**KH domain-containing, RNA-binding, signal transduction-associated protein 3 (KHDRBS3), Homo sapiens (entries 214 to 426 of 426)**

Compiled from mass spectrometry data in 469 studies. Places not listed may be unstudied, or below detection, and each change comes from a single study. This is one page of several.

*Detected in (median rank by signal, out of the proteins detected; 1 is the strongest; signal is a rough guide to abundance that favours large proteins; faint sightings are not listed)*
• skin — rank 3300 of 5400 (1 study)
• pancreatic islets — rank 3400 of 5800 (2 studies, 2800 to 4000)
• HFF-1 cells (Homo sapiens with Human betaherpesvirus 5) — rank 3200 of 5100 (1 study)
• liver spheroids — rank 3500 of 5900 (1 study)
• HT-1080 cells — rank 4200 of 8500 (2 studies, 3900 to 4600)
• MEG-01 cells — rank 3900 of 7300 (2 studies, 3700 to 4100)
• blood outgrowth endothelial cells — rank 4200 of 8300 (1 study)
• mesangial cells — rank 3800 of 6800 (1 study)
• endothelial colony forming cells — rank 4200 of 8300 (1 study)
• brain endothelial cells — rank 4300 of 8500 (1 study)
• stem cell-derived cerebral organoids — rank 3500 of 5600 (1 study)
• HCT116 cells — rank 3800 of 6700 (8 studies, middle half 3100 to 4300)
• kidney tubular epithelial cells — rank 4500 of 9200 (1 study)
• pancreatic cancer cells — rank 3700 of 6300 (1 study)
• lung tumor — rank 3900 of 6800 (2 studies, 3300 to 4400)
• entorhinal cortex — rank 3300 of 4800 (1 study)
• colorectal tumor — rank 4300 of 8000 (2 studies, 3800 to 4700)
• lentoid bodies — rank 4400 of 8700 (1 study)
• MCF10A cells — rank 4200 of 7800 (2 studies, 3400 to 5000)
• umbilical vein endothelial cells — rank 3700 of 5900 (3 studies, 2800 to 4500)
• U-87 MG cells — rank 4300 of 7900 (2 studies, 4000 to 4600)
• aortic smooth muscle cells — rank 3500 of 5300 (1 study)
• HT-29 cells — rank 4200 of 7500 (1 study)
• SKOV3-IP1 cells — rank 3900 of 6300 (1 study)
• Huh7 cells — rank 4400 of 7900 (6 studies, 2600 to 4700)
• urothelial cells — rank 4300 of 7500 (1 study)
• breast — rank 4200 of 7300 (1 study)
• 1321N1 cells — rank 5200 of 11000 (1 study)
• JJN-3 cells — rank 4600 of 8400 (1 study)
• EBC-1 cells — rank 4200 of 7100 (1 study)
• urothelial cells (Homo sapiens with BK polyomavirus) — rank 4400 of 7500 (1 study)
• HFFF-TERT fibroblasts — rank 4300 of 6900 (2 studies, 3600 to 4900)
• colon cancer cells — rank 4000 of 6100 (1 study)
• pancreatic tumor — rank 4700 of 8200 (2 studies, 4500 to 4900)
• fibroblasts (Homo sapiens with human cytomegalovirus) — rank 4200 of 6600 (1 study)
• differentiated neural progenitor cells — rank 4000 of 5900 (1 study)
• Huh7 cells (Homo sapiens with Severe acute respiratory syndrome coronavirus 2) — rank 4500 of 7600 (1 study)
• HFFF-TERT fibroblasts (Homo sapiens with Vaccinia virus) — rank 4300 of 6900 (2 studies, 3600 to 5000)
• DKFZ-BT40 cells — rank 3900 of 5600 (1 study)
• SIG-M5 cells — rank 4000 of 5800 (1 study)
• LP-1 cells — rank 4800 of 8100 (1 study)
• MCF7 cells — rank 4400 of 6900 (2 studies, 4100 to 4700)
• 1BR3-hTERT cells — rank 4600 of 7400 (1 study)
• jejunal enteroids — rank 4400 of 6700 (1 study)
• OV231 cells — rank 4500 of 7200 (1 study)
• liver endothelial cells — rank 4900 of 8400 (1 study)
• HAP1 cells — rank 4500 of 7100 (6 studies, 3000 to 5200)
• Hep3B2.1-7 cells — rank 4400 of 6600 (1 study)
• A549 cells — rank 5100 of 8600 (4 studies, 3100 to 6200)
• colon organoids — rank 4600 of 6800 (1 study)
• LM2 cells — rank 4800 of 7400 (1 study)
• MFM223 and MDA-MB-231 cells — rank 4700 of 6900 (1 study)
• thoracic aorta — rank 4700 of 6800 (1 study)
• LNCaP cells — rank 5400 of 8800 (1 study)
• mobilized peripheral blood CD34+ cells — rank 5200 of 8300 (1 study)
• fibroblasts (Homo sapiens with Murine respirovirus) — rank 5000 of 7300 (1 study)
• OVCAR-3 cells — rank 5500 of 8700 (2 studies, 4800 to 6200)
• A-498 cells — rank 5100 of 7400 (1 study)
• NCI-H2030 cells — rank 5300 of 7900 (1 study)

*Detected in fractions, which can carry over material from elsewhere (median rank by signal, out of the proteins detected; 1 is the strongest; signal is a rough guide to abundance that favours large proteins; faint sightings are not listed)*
• U2OS cells, chromatin — rank 140 of 3100 (1 study)
• retina, extracellular vesicles — rank 230 of 1300 (1 study)
• fetal cortex cerebroids, soluble ECM fraction — rank 460 of 2800 (1 study)
• foreskin fibroblasts, nucleus — rank 610 of 4500 (1 study)
• NCCIT cells, membranes — rank 540 of 3400 (1 study)
• U2OS cells, nucleus — rank 460 of 2300 (2 studies, 350 to 580)
• HEK293F cells, nucleus — rank 780 of 5100 (1 study)
• HEK293 cells, exported nanoparticle-condensate complexes — rank 560 of 2500 (1 study)
• iPSC-derived cardiac fibroblast matrix, decellularized extracellular matrix — rank 920 of 5700 (1 study)
• glioblastoma cells, mitochondria-associated membranes — rank 1100 of 7500 (1 study)
• HAP1 cells, nucleus — rank 630 of 2400 (1 study)
• retina, lysis buffer extract — rank 850 of 4400 (1 study)
• HEK293 cells, chromatin — rank 920 of 4500 (1 study)
• retina, RIPA buffer extract — rank 960 of 4600 (1 study)
• naive pluripotent stem cells, chromatin — rank 1300 of 5600 (1 study)
• RPE1 cells, chromatin — rank 1200 of 4600 (1 study)
• MDA-MB-231 cells, nucleus — rank 1300 of 4600 (1 study)
• cerebral cortex, microvessels — rank 1600 of 6100 (1 study)

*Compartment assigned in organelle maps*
• nucleus — NCI-H1568 cells, NCI-H1975 cells, NCI-H2009 cells, NCI-H727 cells, Flp-In 293 cells, U2OS cells, liver, HEK293 cells, SGBS adipocytes, SGBS preadipocytes, iNeurons
• nucleus, including speckles — HCC827 cells, NCI-H322 cells, U251 cells

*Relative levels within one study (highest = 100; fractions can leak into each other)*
• skin cancer cell lines 100, autonomic ganglia cancer cell lines 68, thyroid cancer cells 68, prostate cancer cell lines 53, down to soft tissue cancer cell lines 14
• HCC1187 cells 100, HCC1569 cells 38, HCC70 cells 31, BT-549 cells 22, down to LCC2 cells 12
• HCC1143 cells 100, HCC38 cells 23, CAL-51 cells 23, SUM149PT cells 22, down to HCC1419 cells 17
• embryoid bodies 100, foreskin fibroblasts 61, induced pluripotent stem cells 43
• induced pluripotent stem cells 100, HT-29 cells 12, RKO cells 5
• embryoid bodies 100, foreskin fibroblasts 59, embryonic stem cells 55
• SKM-1 cells 100, OCI-AML5 cells 54, Kasumi-1 cells 51, SIG-M5 cells 31, down to EOL-1 cells 20
• SK-MEL-3 cells 100, RPMI-7951 cells 57, SH-4 cells 34, A375 cells 20, down to SK-MEL-1 cells 10
• NALM-16 cells 100, MHH-CALL-4 cells 92, RCH-ACV cells 79, COG-LL-355h cells 72, down to COG-LL-317 cells 8
• TT cells 100, COR-L24 cells 42, KYSE-270 cells 23, SU.86.86 cells 1
• SK-N-AS cells 100, Jurkat cells 73, HEK293T cells 45, CAL-33 cells 14
• U2OS cells 100, RPE1 cells 52, HCT116 cells 30, HEK293T cells 29
• HepG2 cells 100, SNU-387 cells 61, Huh7 cells 49, HuH-1 cells 29, down to Hep3B cells 8
• SK-MEL-2 cells 100, Jurkat cells 29, LPS141 cells 25, SK-MEL-147 cells 23, down to NCI-H1975 cells 5
• SW1990 cells 100, PANC-1 cells 26
• HEK293 cells 100, U2OS cells 91, HepG2 cells 48, Jurkat cells 27, down to MCF7 cells 1
• HepG2 cells 100, SNU-387 cells 61, Huh7 cells 50, HuH-1 cells 29, down to Hep3B cells 8
• GIN31 cells 100, GIN28 cells 48, astrocytes 46, GIN8 cells 38
• KURAMOCHI cells 100, OVSAHO cells 49, NIH:OVCAR-3 cells 47, ES-2 cells 36, down to JHOC-5 cells 25
• fractions of neural stem cells: nucleus 100, cytosol 8, whole 7

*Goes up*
• human A375 melanoma cells; riboflavin-deficient vs 1 µM riboflavin medium, 96 h: 1.6x (n=5)
• human A375 melanoma cells; riboflavin-deficient vs 1 µM riboflavin medium, 144 h: 2x (n=5)
• human A673 Ewing sarcoma cells with doxycycline-inducible EWSR1-FLI1 shRNA; doxycycline-induced EWSR1-FLI1 knockdown vs untreated: 1.6x (n=3)
• primary human coronary artery endothelial cells cultured for 7 days; 1% O2 vs 20% O2 for 7 days: quantified only in 1% O2 (n=5)
• 10-week cortical organoids differentiated from human induced pluripotent stem cells vs human induced pluripotent stem cells (UCLiOO017-A-1 line); cortical organoids (IDMA medium) vs undifferentiated iPSCs: 3.8x (n=3)
• 10-week cortical organoids differentiated from human induced pluripotent stem cells vs human induced pluripotent stem cells (UCLiOO017-A-1 line); cortical organoids (BrainPhys medium) vs undifferentiated iPSCs: 2.4x (n=3)
• embryoid bodies differentiated from human hi12 iPSCs vs human hi12 induced pluripotent stem cells; embryoid bodies vs iPSCs: 2.3x (n=3)
• embryoid bodies differentiated from human H9 embryonic stem cells vs human H9 embryonic stem cells; embryoid body differentiation vs undifferentiated stem cells: 1.5x (n=3)
• embryoid bodies differentiated from human HS980 embryonic stem cells vs human HS980 embryonic stem cells; embryoid body differentiation vs undifferentiated stem cells: 1.8x (n=3)
• human HEK293T cells; DMAC1 knockout vs wild type: 1.8x (n=3)
• human HEK293T cells; NDUFA8 knockout vs wild type: 1.8x (n=3)
• human HEK293T cells; NDUFAF1 knockout vs wild type: 1.5x (n=3)
• human HEK293T cells; NDUFAF4 knockout vs wild type: 1.6x (n=3); this study has 3 more such comparisons
• human HT-1080 cells; NCGC-6782 (1 µM, 24 h) vs DMSO: 2x (n=4)
• human hiPSC-derived Ngn2-induced neurons vs human hiPSCs; Ngn2-induced neurons (18 days) vs hiPSCs: 2.6x (n=2)
• human iPSC-derived NGN2-induced glutamatergic neurons; differentiation time point 10 vs time point 1: 3.6x (n=2)
• H9 human embryonic stem cells differentiating into induced neurons by NGN2 induction; day 10 vs day 0 of neuronal differentiation: 1.3x (n=2)
• H9 human embryonic stem cells differentiating into induced neurons by NGN2 induction; day 12 vs day 0 of neuronal differentiation: 1.9x (n=2)
• human iPSC-derived NGN2-induced glial-free excitatory neurons (igNeurons) differentiated from iPSCs; 9 days of differentiation vs undifferentiated iPSCs: 11x (n=3)
• human iPSC-derived NGN2-induced glial-free excitatory neurons (igNeurons) differentiated from iPSCs; day 40 neurons vs undifferentiated iPSCs: 9.9x (n=3)
• human KOLF2.1J iPSCs differentiated into neurons in culture; day 7 of neuronal differentiation vs undifferentiated iPSCs: 1.6x (n=5)
• human KOLF2.1J iPSCs differentiated into neurons in culture; day 10 of neuronal differentiation vs undifferentiated iPSCs: 1.7x (n=5)
• human KOLF2.1J iPSCs differentiated into neurons in culture; day 14 of neuronal differentiation vs undifferentiated iPSCs: 1.8x (n=5)
• human KOLF2.1J iPSCs differentiated into neurons in culture; day 21 of neuronal differentiation vs undifferentiated iPSCs: 1.6x (n=5)
• human KOLF2.1J iPSCs differentiated into neurons in culture; day 28 of neuronal differentiation vs undifferentiated iPSCs: 1.7x (n=5)
• human NGN3-inducible iPSC-derived neurons (NGN3m line) differentiated in culture; day 5 vs day 0 of doxycycline-induced NGN3 differentiation: 3.2x (n=3)
• human NGN3-inducible iPSC-derived neurons (NGN3m line) differentiated in culture; day 5 vs day 3 of doxycycline-induced NGN3 differentiation: 3.3x (n=3)
• human Ff-I01 iPSCs differentiated into hepatocyte-like cells in 2D culture; day 4 of differentiation vs day 0 iPSCs: 1.4x (n=2)
• human Ff-I01 iPSCs differentiated into hepatocyte-like cells in 2D culture; day 7 of differentiation vs day 0 iPSCs: 2.2x (n=3)
• human Ff-I01 iPSCs differentiated into hepatocyte-like cells in 2D culture; day 9 of differentiation vs day 0 iPSCs: 1.6x (n=3)
• human Ff-I01 iPSCs differentiated into hepatocyte-like cells in 2D culture; day 11 of differentiation vs day 0 iPSCs: 1.6x (n=3)
• human Ff-I01 iPSCs differentiated into hepatocyte-like cells in 2D culture; day 13 of differentiation vs day 0 iPSCs: 1.7x (n=3)
• human JMSU1 bladder cancer cells; erdafitinib-resistant vs parental: 1.9x (n=3)
• human K029A melanoma cells; chronic BRAF-inhibitor resistant vs parental, both DMSO-treated: 1.8x (n=3)
• immortalized human KM155C25 skeletal muscle satellite cells; differentiation day 1 (24 h) vs proliferating myoblasts (day -1): 1.5x (n=3)
• immortalized human KM155C25 skeletal muscle satellite cells; differentiation day 2 (48 h) vs proliferating myoblasts (day -1): 1.5x (n=3)
• immortalized human KM155C25 skeletal muscle satellite cells; differentiation day 3 (72 h) vs proliferating myoblasts (day -1): 1.4x (n=3)
• immortalized human KM155C25 skeletal muscle satellite cells; differentiation day 4 (96 h) vs proliferating myoblasts (day -1): 1.5x (n=3)
• early-stage non-small cell lung cancer tumours; large cell neuroendocrine carcinoma vs adenocarcinoma: 1.7x (n=10)
• human MCF7 breast cancer cells; tamoxifen-resistant (TAMR) cells with 4-hydroxytamoxifen vs parental cells in normal medium: 1.6x (n=3)
• human OCI-Ly18 diffuse large B cell lymphoma cells; EZH2 inhibitor vs DMSO: 1.5x (n=4)
• human induced pluripotent stem cell-derived retinal pigment epithelium monolayers; 12 h after enzymatic dissociation vs undissociated monolayer: 1.7x (n=3)
• human induced pluripotent stem cell-derived retinal pigment epithelium monolayers; 48 h after enzymatic dissociation vs undissociated monolayer: 1.6x (n=3)
• in vitro differentiated human SGBS adipocytes; 10 µM TBBPA vs DMSO (8 days): 2.9x (n=4)
• in vitro differentiated human SGBS adipocytes; 10 µM TCBPA vs DMSO (8 days): 2.2x (n=4)
• human SH-SY5Y neuroblastoma cells; heterozygous USP7 knockout vs wild type, undifferentiated: 1.9x (n=3)
• human SH-SY5Y neuroblastoma cells; retinoic acid then retinoic acid plus TPA in 10% FBS for 6 days vs undifferentiated: 1.8x (n=3)
• human pluripotent stem cells differentiating into cerebral organoids; 4 days vs 0 min of differentiation: 1.8x (n=4)
• human pluripotent stem cells differentiating into cerebral organoids; 8 days vs 0 min of differentiation: 1.5x (n=4)
• patient-derived SU-DIPGXIII diffuse midline glioma cells; FB23-2 (8 µM, 24 h) vs DMSO: 2.4x (n=3)
• human U251 glioblastoma cells under continuous temozolomide treatment; temozolomide for 6 days vs untreated: 2.1x (n=5)
• human UM-Chor1 chordoma cells expressing Cas9; TBXT-inhibiting DARPin D4 vs control DARPin E3_5, both with non-targeting sgRNA: 2.8x (n=3)

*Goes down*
• human Calu-3 cells; SARS-CoV-2 infection (24 h) vs mock: 1.3x (n=3)
• human neural stem cells differentiated in culture for 14 days vs human neural stem cells in culture; 14 days of differentiation (PBS) vs undifferentiated: 2.1x (n=3)
• human neocortex-derived neuroepithelial stem cell cultures; 90 days of differentiation vs undifferentiated stem cells: 1.5x (n=3)
• human neocortex-derived neuroepithelial stem cell cultures; 120 days of differentiation vs undifferentiated stem cells: 3x (n=2)
• adipocytes differentiated in culture from stromal vascular fraction cells of human subcutaneous adipose tissue; rosiglitazone vs solvent control: 2.3x (n=7)
• human HEK293 cells; alternative oxidase expression vs none, in COX6B1 knockout cells: 11x (n=3, technical repeats)
• human HEK293 cells; COX6B1 knockout vs wild type: 2.8x (n=3)
• human HEK293 cells; AOX expression in COX6B1 knockout vs COX6B1 knockout: 3.3x (n=3)
• human HEK293 cells; ATP5F1B knockout vs wild type: 2.8x (n=3)
• human HEK293 cells; SDHA knockout vs control: 2.2x (n=3)
• human HFF-1 foreskin fibroblasts; HCMV infection (48 h) vs mock, in ZAP knockout cells: 1.7x (n=4)
• NP-40-soluble fraction of human IMR90 lung fibroblasts; replicative senescent vs proliferative: 1.7x (n=4)
• NP-40-soluble fraction of human IMR90 lung fibroblasts; replicative senescent vs proliferative, both ATP-supplemented: 1.7x (n=4)
• H9 human embryonic stem cells differentiating into induced neurons by NGN2 induction; day 2 vs day 0 of neuronal differentiation: 1.4x (n=2)
• human iPSC-derived cardiomyocytes; day 60 vs day 5 of maturation, wild type: quantified only in WT day 5 (n=3)
• human iPSC-derived (KOLF2.1J) neurons differentiated for 21 days; H1N1 (MOI 5, 5 days) vs mock infection: 1.6x (n=3)
• human Ff-I01 iPSCs differentiated into hepatocyte-like cells in 2D culture; day 21 of differentiation vs day 0 iPSCs: 1.7x (n=3)
• human MCF7 breast cancer cells; long-term estrogen-deprived (LTED) vs parental, both serum-starved and unstimulated: quantified only in parental 0 min (n=3)
• human MCF7 breast cancer cells; long-term estrogen-deprived (LTED) cells in their own estrogen-free medium vs parental cells in normal medium: quantified only in parental (n=3)
• human MDA-MB-231 breast cancer cells; palbociclib (7 days) vs DMSO, in serum-containing medium: 2.5x (n=2)
• human MDA-MB-231 breast cancer cells; palbociclib (7 days) vs DMSO, serum-free medium for the last 24 h: 1.9x (n=3)
• human OV231 ovarian cancer cells; wheldone (1 µM, 24 h) vs DMSO: 2.8x (n=3)
• pancreatic cells differentiated in vitro from human embryonic stem cell line HUES8; day 59 duct-like organoids vs day 13 pancreatic progenitors: 1.7x (n=3)
• human ReNcell neural stem cells differentiated into neurons; day 18 vs day 0 of neuronal induction, 3D culture: 2.1x (n=2)
• human SH-SY5Y neuroblastoma cells; heterozygous USP7 knockout vs wild type, differentiated: 1.6x (n=3)
• human SH-SY5Y neuroblastoma cells; differentiation for 10 days vs undifferentiated, wild type: 1.7x (n=3)
• human U-2 OS osteosarcoma cells; 32 °C vs 37 °C in non-silencing control cells: 1.6x (n=4)
• human U-2 OS osteosarcoma cells; 32 °C vs 37 °C in CPSF6 knockdown cells: 1.5x (n=4)

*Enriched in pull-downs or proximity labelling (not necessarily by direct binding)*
• streptavidin pull-downs from human HCT116 cells; RPN11-biotin pull-down vs untagged wild-type control, not crosslinked: quantified only in RPN11 bait (n=2)
• APEX proximity-labelling streptavidin pull-downs from human HEK293 cells expressing mu-opioid receptor; EYA4-APEX vs cytosolic APEX: 8.4x (n=3)
• anti-GFP pull-downs from human HEK293 cells; GFP-NRBP1 pull-down vs wild-type cells (no GFP), untreated: 3.7x (n=5, technical repeats)
• anti-GFP pull-downs from human HEK293 cells; GFP-NRBP1 pull-down vs wild-type cells (no GFP), both treated with 0.5 M sorbitol for 30 min: 4.1x (n=5, technical repeats)
• pull-downs from the nuclear fraction of DSP-crosslinked human HEK293-F cells; anti-CCT3 IP vs mock IgG IP, nuclear fraction: quantified only in nucleus CCT3 (n=4)
• anti-FLAG pull-downs from human HEK293T cells; induced MC089-FLAG pull-down vs empty vector pull-down: quantified only in MC089 induced (n=4)
• streptavidin pull-downs of biotinylated proteins from live human HEK293T cells expressing APEX2 constructs; APEX2-lamin A fusion vs free APEX2: quantified only in APEX2-lamin (n=4)
• native mononucleosome chromatin immunoprecipitates from human HEK293T cells; VPS72 antibody IP vs GFP antibody IP: quantified only in VPS72 IP (n=2)
• anti-immunoprecipitates from human iPSC-derived striatal neurons; anti-HTT antibody pull-down vs anti-GFP antibody pull-down: 3.8x (n=12)
• probe-labelled proteins enriched by NeutrAvidin pull-down from human Jurkat cells; probe 5b (2 µM, 1 h) vs DMSO: 9.8x (n=3)
• primary high-grade serous ovarian cancer cells derived from patient ascites and cultured ex vivo; 3D spheres enriched for cancer stem cells vs adherent 2D culture: 2.7x (n=10)

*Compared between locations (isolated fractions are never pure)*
• cortical brain tissue of healthy adult humans; isolated cerebral vessels vs bulk cortical tissue: 3.3x higher (n=4)
• microdissected layers of human developing neocortex; cortical plate vs ventricular zone: 4.3x higher (n=4, technical repeats)
• Homo sapiens; cultured fibroblasts vs cultured keratinocytes: quantified only in fibroblasts (n=5)
• Homo sapiens; fibroblasts vs iPSCs: 1.4x higher (n=3)
• Homo sapiens; immortalized HCMEC/D3 cells vs primary HBMVEC: 20x lower (n=3)
• Homo sapiens HEK293F cells; nuclear fraction vs cytoplasmic fraction: quantified only in nucleus input (n=4)
• Homo sapiens; HepG2 cells vs PH5CH hepatocytes: quantified only in HepG2 (n=3)
• Homo sapiens; HT-29 cells vs iPSCs: 7.5x lower (n=3)
• Homo sapiens; HUVECs vs iPSCs: 1.8x lower (n=3)
• Homo sapiens iPSC-derived cortical neurons; neurites vs somata, wild-type ZNF804A: 3.5x lower (n=5)
• Homo sapiens; KURAMOCHI vs OVSAHO cells: 2x higher (n=6)
• Homo sapiens; KURAMOCHI vs NIHOVCAR3 cells: 2.1x higher (n=6)
• Homo sapiens; KURAMOCHI vs CAOV3 cells: 2.5x higher (n=6)
• sorted cells of the IDH1-mutant astrocytoma-derived line LGG275 after growth factor withdrawal; CD44-negative GLAST-negative oligodendrocyte-like cells vs CD44-positive GLAST-positive astrocyte-like cells: 2.5x higher (n=3)
• human neural stem cells; nucleus vs whole cell input: 11x higher (n=4)
• human neural stem cells; nucleus vs cytosol: 13x higher (n=4)
• Homo sapiens; hSYN1::dTomato+ neurons vs SOX2::EGFP+ progenitors at day 40: 3.3x higher (n=3)
• Homo sapiens; hSYN1::dTomato+ neurons vs SOX2::EGFP+ progenitors at day 60: 2.3x higher (n=3)
• Homo sapiens; hSYN1::dTomato+ neurons vs SOX2::EGFP+ progenitors at day 90: 1.9x higher (n=3)
• Homo sapiens; hSYN1::dTomato+ neurons vs SOX2::EGFP+ progenitors at day 120: 2.3x higher (n=3)
• Homo sapiens; RKO cells vs iPSCs: 15x lower (n=3)

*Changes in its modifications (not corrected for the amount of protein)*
• K152 acetylation (O75525): human HAP1 cells; MS-275 (3 µM, 24 h) vs untreated: 1.4x higher (n=3)
• K152 acetylation (O75525): human HAP1 cells; HDAC3 knockout with catalytically inactive HDAC3 vs wild type: 1.4x higher (n=3)